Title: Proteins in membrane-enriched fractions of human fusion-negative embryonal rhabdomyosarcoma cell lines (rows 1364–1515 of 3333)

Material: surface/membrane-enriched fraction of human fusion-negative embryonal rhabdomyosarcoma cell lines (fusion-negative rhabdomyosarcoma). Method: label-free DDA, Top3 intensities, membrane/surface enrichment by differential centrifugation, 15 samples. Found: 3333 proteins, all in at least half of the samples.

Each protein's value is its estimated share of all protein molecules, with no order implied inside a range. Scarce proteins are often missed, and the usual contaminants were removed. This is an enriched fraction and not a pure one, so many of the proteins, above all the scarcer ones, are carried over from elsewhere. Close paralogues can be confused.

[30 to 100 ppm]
ATP-binding cassette sub-family D member 1 (ABCD1) [P33897]: known location: peroxisome and mitochondrion; Phosphatidylserine lipase ABHD16A (ABHD16A) [O95870]: known location: membrane; Alpha/beta hydrolase domain-containing protein 17B (ABHD17B) [Q5VST6]: known location: cell membrane and recycling endosome membrane; Acylglycerol kinase, mitochondrial (AGK) [Q53H12]: known location: mitochondrion; Ankyrin-2 (ANK2) [Q01484]: known location: cytoplasm and cytoskeleton; Ankyrin repeat domain-containing protein 46 (ANKRD46) [Q86W74]: known location: membrane; AP-1 complex subunit mu-1 (AP1M1) [Q9BXS5]: known location: Golgi and cytoplasmic vesicle; Rho GTPase-activating protein 1 (ARHGAP1) [Q07960]: known location: cytoplasm; Actin-related protein 2/3 complex subunit 4 (ARPC4) [P59998]: known location: cytoplasm and cytoskeleton.
Outer mitochondrial transmembrane helix translocase (ATAD1) [Q8NBU5]: known location: mitochondrion and peroxisome; V-type proton ATPase subunit S1 (ATP6AP1) [Q15904]: known location: endoplasmic reticulum and cytoplasmic vesicle; Copper-transporting ATPase 1 (ATP7A) [Q04656]: known location: Golgi and cell membrane; Attractin (ATRN) [O75882]: known location: cell membrane and secreted; Ataxin-2 (ATXN2) [Q99700]: known location: cytoplasm; Bcl-2 homologous antagonist/killer (BAK1) [Q16611]: known location: mitochondrion; Mitochondrial chaperone BCS1 (BCS1L) [Q9Y276]: known location: mitochondrion; eIF5-mimic protein 2 (BZW1) [Q7L1Q6]; Guided entry of tail-anchored proteins factor CAMLG (CAMLG) [P49069]: known location: endoplasmic reticulum.
F-actin-capping protein subunit beta (CAPZB) [P47756]: known location: cytoplasm and cytoskeleton; Girdin (CCDC88A) [Q3V6T2]: known location: cell membrane and cytoplasm; CDP-diacylglycerol--inositol 3-phosphatidyltransferase (CDIPT) [O14735]: known location: endoplasmic reticulum and cell membrane; CUGBP Elav-like family member 1 (CELF1) [Q92879]: known location: nucleus and cytoplasm; Cytoskeleton-associated protein 5 (CKAP5) [Q14008]: known location: cytoplasm and cytoskeleton; CLIP-associating protein 1 (CLASP1) [Q7Z460]: known location: cytoplasm and cytoskeleton; Conserved oligomeric Golgi complex subunit 1 (COG1) [Q8WTW3]: known location: Golgi; DDB1- and CUL4-associated factor 1 (DCAF1) [Q9Y4B6]: known location: cytoplasm and nucleus; Dephospho-CoA kinase domain-containing protein (DCAKD) [Q8WVC6].
ATP-dependent RNA helicase DDX50 (DDX50) [Q9BQ39]: known location: nucleus and nucleolus; Delta(24)-sterol reductase (DHCR24) [Q15392]: known location: endoplasmic reticulum and Golgi; Dehydrogenase/reductase SDR family member 7 (DHRS7) [Q9Y394]: known location: endoplasmic reticulum; ATP-dependent RNA helicase DHX29 (DHX29) [Q7Z478]: known location: cytoplasm; Ephrin-B1 (EFNB1) [P98172]: known location: cell membrane and membrane raft; Translation initiation factor eIF2B subunit gamma (EIF2B3) [Q9NR50]: known location: cytoplasm and cytosol; Translation initiation factor eIF2B subunit epsilon (EIF2B5) [Q13144]: known location: cytoplasm and cytosol; Eukaryotic translation initiation factor 4H (EIF4H) [Q15056]: known location: cytoplasm and perinuclear region; ELAV-like protein 2 (ELAVL2/ELAVL4) [Q12926].
ER membrane protein complex subunit 4 (EMC4) [Q5J8M3]: known location: endoplasmic reticulum; Ephrin type-B receptor 2 (EPHB2) [P29323]: known location: cell membrane and cell projection; Eukaryotic peptide chain release factor subunit 1 (ETF1) [P62495]: known location: cytoplasm; Protein FAM162A (FAM162A) [Q96A26]: known location: mitochondrion; Protein FAM210A (FAM210A) [Q96ND0]: known location: membrane and mitochondrion; Peptidyl-prolyl cis-trans isomerase FKBP3 (FKBP3) [Q00688]: known location: nucleus; Ribitol 5-phosphate transferase FKRP (FKRP) [Q9H9S5]: known location: Golgi and secreted; Trifunctional purine biosynthetic protein adenosine-3 (GART) [P22102]; Gem-associated protein 4 (GEMIN4) [P57678]: known location: cytoplasm and nucleus.
GRB10-interacting GYF protein 2 (GIGYF2) [Q6Y7W6]; Gap junction gamma-1 protein (GJC1) [P36383]: known location: cell membrane and cell junction; Guanine nucleotide-binding protein-like 1 (GNL1) [P36915]; Nucleolar GTP-binding protein 2 (GNL2) [Q13823]: known location: nucleus and nucleolus; Glycogen synthase kinase-3 beta (GSK3B) [P49841]: known location: cytoplasm and nucleus; Glutathione S-transferase kappa 1 (GSTK1) [Q9Y2Q3]: known location: peroxisome; Estradiol 17-beta-dehydrogenase 11 (HSD17B11) [Q8NBQ5]: known location: endoplasmic reticulum and lipid droplet; E3 ubiquitin-protein ligase HUWE1 (HUWE1) [Q7Z6Z7]: known location: cytoplasm and nucleus; Interferon-induced transmembrane protein 2 (IFITM2) [Q01629]: known location: cell membrane and lysosome.
Ras GTPase-activating-like protein IQGAP3 (IQGAP3) [Q86VI3]; Bifunctional arginine demethylase and lysyl-hydroxylase JMJD6 (JMJD6) [Q6NYC1]: known location: nucleus and nucleoplasm; Lysine--tRNA ligase (KARS1) [Q15046]: known location: cytoplasm and cytosol; Kinesin-1 heavy chain (KIF5B) [P33176]: known location: cytoplasm and cytoskeleton; GTPase KRas (KRAS) [P01116]: known location: cell membrane and endomembrane system; Dolichyl-diphosphooligosaccharide--protein glycosyltransferase subunit KCP2 (KRTCAP2) [Q8N6L1]: known location: endoplasmic reticulum; Leucine-rich repeat and calponin homology domain-containing protein 4 (LRCH4) [O75427]: known location: cell membrane; Microtubule-associated protein 1A (MAP1A) [P78559]: known location: cytoplasm and cytoskeleton; Mucolipin-1 (MCOLN1) [Q9GZU1]: known location: late endosome membrane and lysosome.
Glutathione S-transferase 3, mitochondrial (MGST3) [O14880]: known location: mitochondrion; Small ribosomal subunit protein mS23 (MRPS23) [Q9Y3D9]: known location: mitochondrion; Serine/threonine-protein kinase mTOR (MTOR) [P42345]: known location: lysosome and endoplasmic reticulum; Myosin-14 (MYH14) [Q7Z406]; Myosin light chain 4 (MYL4) [P12829]; Probable N-acetyltransferase 14 (NAT14) [Q8WUY8]: known location: membrane; NEDD4 family-interacting protein 1 (NDFIP1) [Q9BT67]: known location: endosome membrane and Golgi; Bifunctional heparan sulfate N-deacetylase/N-sulfotransferase 1 (NDST1) [P52848]: known location: Golgi; NADH dehydrogenase [ubiquinone] 1 alpha subcomplex subunit 12 (NDUFA12) [Q9UI09]: known location: mitochondrion.
NADH-ubiquinone oxidoreductase 75 kDa subunit, mitochondrial (NDUFS1) [P28331]: known location: mitochondrion; Neurofilament light polypeptide (NEFL) [P07196]: known location: cell projection and axon; RNA-binding protein NOB1 (NOB1) [Q9ULX3]: known location: nucleus; Nucleolar complex protein 2 homolog (NOC2L) [Q9Y3T9]: known location: nucleus and nucleoplasm; Polynucleotide 5'-hydroxyl-kinase NOL9 (NOL9) [Q5SY16]: known location: nucleus and nucleolus; Nuclear RNA export factor 1 (NXF1) [Q9UBU9]: known location: nucleus and nucleoplasm; Peroxisomal membrane protein 11B (PEX11B) [O96011]: known location: peroxisome; ATP-dependent 6-phosphofructokinase, liver type (PFKL) [P17858]: known location: cytoplasm; Serine/threonine-protein phosphatase PGAM5, mitochondrial (PGAM5) [Q96HS1]: known location: mitochondrion.
Phosphoglycerate kinase 1 (PGK1) [P00558]: known location: cytoplasm and cytosol; Phosphatidylinositol 4-phosphate 3-kinase C2 domain-containing subunit alpha (PIK3C2A) [O00443]: known location: cell membrane and cytoplasmic vesicle; Plexin-A2 (PLXNA2) [O75051]: known location: cell membrane; DNA polymerase delta subunit 2 (POLD2) [P49005]: known location: nucleus; Protein O-linked-mannose beta-1,2-N-acetylglucosaminyltransferase 1 (POMGNT1) [Q8WZA1]: known location: Golgi; Suppressor of SWI4 1 homolog (PPAN) [Q9NQ55]: known location: nucleus and nucleolus; Palmitoyl-protein thioesterase 1 (PPT1) [P50897]: known location: lysosome and secreted; Polyglutamine-binding protein 1 (PQBP1) [O60828]: known location: nucleus and cytoplasmic granule; Major prion protein (PRNP) [P04156]: known location: cell membrane and Golgi.
U4/U6 small nuclear ribonucleoprotein Prp31 (PRPF31) [Q8WWY3]: known location: nucleus and cajal body; Proteasome subunit alpha type-5 (PSMA5) [P28066]: known location: cytoplasm and nucleus; 26S proteasome non-ATPase regulatory subunit 13 (PSMD13) [Q9UNM6]; 26S proteasome non-ATPase regulatory subunit 6 (PSMD6) [Q15008]; Ras-related protein Rab-3D (RAB3D) [O95716]: known location: cell membrane; Arginine--tRNA ligase, cytoplasmic (RARS1) [P54136]: known location: cytoplasm and cytosol; RB1-inducible coiled-coil protein 1 (RB1CC1) [Q8TDY2]: known location: nucleus and cytoplasm; Reticulocalbin-1 (RCN1) [Q15293]: known location: endoplasmic reticulum; RELT-like protein 1 (RELL1) [Q8IUW5]: known location: cell membrane.
Replication factor C subunit 5 (RFC5) [P40937]: known location: nucleus; RRP12-like protein (RRP12) [Q5JTH9]: known location: nucleus and nucleolus; Sterol carrier protein 2 (SCP2) [P22307]: known location: peroxisome and cytoplasm; Stromal cell-derived factor 2 (SDF2) [Q99470]: known location: secreted; Stromal cell-derived factor 2-like protein 1 (SDF2L1) [Q9HCN8]: known location: endoplasmic reticulum; 45 kDa calcium-binding protein (SDF4) [Q9BRK5]: known location: Golgi and cytoplasm; Protein transport protein Sec24A (SEC24A) [O95486]: known location: cytoplasmic vesicle and copii-coated vesicle membrane; Septin-6 (SEPTIN6) [Q14141]: known location: cytoplasm and cytoskeleton; Splicing factor 1 (SF1) [Q15637]: known location: nucleus.
Solute carrier family 12 member 9 (SLC12A9) [Q9BXP2]: known location: cell membrane and lysosome; Solute carrier family 15 member 3 (SLC15A3) [Q8IY34]: known location: lysosome and endosome membrane; Neutral amino acid transporter A (SLC1A4) [P43007]: known location: membrane and melanosome; Zinc transporter 6 (SLC30A6) [Q6NXT4]: known location: Golgi; Solute carrier family 35 member F2 (SLC35F2) [Q8IXU6]: known location: membrane; SAFB-like transcription modulator (SLTM) [Q9NWH9]: known location: nucleus; SWI/SNF-related matrix-associated actin-dependent regulator of chromatin subfamily A member 5 (SMARCA5) [O60264]: known location: nucleus and chromosome; Small nuclear ribonucleoprotein F (SNRPF) [P62306]: known location: cytoplasm and cytosol; Sorting nexin-3 (SNX3) [O60493]: known location: early endosome and cytoplasmic vesicle.
Signal peptidase complex subunit 1 (SPCS1) [Q9Y6A9]: known location: endoplasmic reticulum; Spectrin alpha chain, non-erythrocytic 1 (SPTAN1) [Q13813]: known location: cytoplasm and cytoskeleton; Splicing regulatory glutamine/lysine-rich protein 1 (SREK1) [Q8WXA9]: known location: nucleus; Signal recognition particle subunit SRP72 (SRP72) [O76094]: known location: cytoplasm and endoplasmic reticulum; SUN domain-containing protein 2 (SUN2) [Q9UH99]: known location: nucleus and endosome membrane; Transcription elongation factor SPT4 (SUPT4H1) [P63272]: known location: nucleus; Synaptogyrin-1 (SYNGR1) [O43759]: known location: cytoplasmic vesicle and secretory vesicle; F-box-like/WD repeat-containing protein TBL1XR1 (TBL1XR1) [Q9BZK7]: known location: nucleus; THO complex subunit 1 (THOC1) [Q96FV9]: known location: nucleus and nucleoplasm.
Transmembrane and coiled-coil domain protein 3 (TMCC3) [Q9ULS5]: known location: endoplasmic reticulum; Transmembrane protein 179B (TMEM179B) [Q7Z7N9]: known location: membrane; Transmembrane protein 214 (TMEM214) [Q6NUQ4]: known location: endoplasmic reticulum; Transmembrane protein 245 (TMEM245) [Q9H330]: known location: membrane; Cell cycle control protein 50A (TMEM30A) [Q9NV96]: known location: membrane and cell membrane; Tumor protein D52 (TPD52) [P55327]; Tropomyosin alpha-3 chain (TPM3) [P06753]: known location: cytoplasm and cytoskeleton; Tuberin (TSC2) [P49815]: known location: lysosome and cytoplasm; Protein tweety homolog 2 (TTYH2) [Q9BSA4]: known location: cell membrane.
Ubiquitin conjugation factor E4 A (UBE4A) [Q14139]: known location: cytoplasm; Ubiquilin-1 (UBQLN1) [Q9UMX0]: known location: cytoplasm and nucleus; Ufm1-specific protease 2 (UFSP2) [Q9NUQ7]: known location: endoplasmic reticulum and cytoplasm; Cytochrome b-c1 complex subunit 9 (UQCR10) [Q9UDW1]: known location: mitochondrion; UDP-glucuronic acid decarboxylase 1 (UXS1) [Q8NBZ7]: known location: Golgi; Vesicle-associated membrane protein 4 (VAMP4) [O75379]: known location: Golgi; Vacuolar protein sorting-associated protein 26A (VPS26A) [O75436]: known location: cytoplasm and endosome membrane; WASH complex subunit 5 (WASHC5) [Q12768]: known location: cytoplasm and cytosol; WD repeat-containing protein 5 (WDR5) [P61964]: known location: nucleus.
WD repeat-containing protein 70 (WDR70) [Q9NW82]; Protein YIPF2 (YIPF2) [Q9BWQ6]: known location: Golgi and late endosome membrane; Synaptobrevin homolog YKT6 (YKT6) [O15498]: known location: cytoplasm and cytosol; ATP-dependent zinc metalloprotease YME1L1 (YME1L1) [Q96TA2]: known location: mitochondrion; YTH domain-containing family protein 2 (YTHDF2) [Q9Y5A9]: known location: cytoplasm and cytosol; 14-3-3 protein eta (YWHAH) [Q04917]; Zinc finger CCCH-type antiviral protein 1 (ZC3HAV1) [Q7Z2W4]: known location: cytoplasm and nucleus; Palmitoyltransferase ZDHHC20 (ZDHHC20) [Q5W0Z9]: known location: Golgi and cell membrane.